PA14_50570 (Tetratricopeptide repeat protein), Pseudomonas aeruginosa

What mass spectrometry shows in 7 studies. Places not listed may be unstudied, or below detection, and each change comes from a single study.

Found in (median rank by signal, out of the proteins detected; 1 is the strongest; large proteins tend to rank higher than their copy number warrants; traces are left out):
  cultured cells  #780 of 2600 (6 studies, 460 to 1400)

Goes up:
  nutrient-replete growth vs 48 h nitrogen starvation, in Pseudomonas aeruginosa UCBPP-PA14 cells in MOPS minimal medium: 2.2x (n=4)
  6 h vs 1 h of growth, in Pseudomonas aeruginosa PA14 liquid cultures: 1.6x (n=4)